# Saccharomyces cerevisiae MIP1 – DNA polymerase gamma [P15801]

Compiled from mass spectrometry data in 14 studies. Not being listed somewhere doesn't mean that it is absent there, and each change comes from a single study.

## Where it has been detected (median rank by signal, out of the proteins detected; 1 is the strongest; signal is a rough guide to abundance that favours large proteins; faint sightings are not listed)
cultured cells	#2400 of 3800 (9 studies, middle half 2300 to 2700)

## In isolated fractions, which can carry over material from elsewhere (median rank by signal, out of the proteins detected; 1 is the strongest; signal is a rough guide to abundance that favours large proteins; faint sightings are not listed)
cultured cells, nucleus	#790 of 3300 (1 study)
cultured cells, chromatin	#1000 of 4000 (1 study)

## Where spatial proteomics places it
mitochondrion	yeast cells

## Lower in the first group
chromatin fraction of alpha-factor G1-arrested Saccharomyces cerevisiae cells | Zeocin vs untreated, in wild-type cells | 1.8-fold (n=3)
Saccharomyces cerevisiae BY4741 cells | 2 h glycerol at 37°C vs glucose, wild type | 1.5-fold (n=4)

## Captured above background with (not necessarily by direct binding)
streptavidin pull-downs of desthiobiotin-labeled proteins from Saccharomyces cerevisiae cells | DestniID-Odc1 proximity labeling vs empty-vector control | quantified only in DestniID-Odc1 (n=3)

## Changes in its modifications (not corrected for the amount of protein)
S1215 phosphorylation (P15801): Saccharomyces cerevisiae wild-type cells grown in synthetic dextrose complete medium | nitrogen starvation vs exponential growth, wild type | 1.6-fold lower (n=6)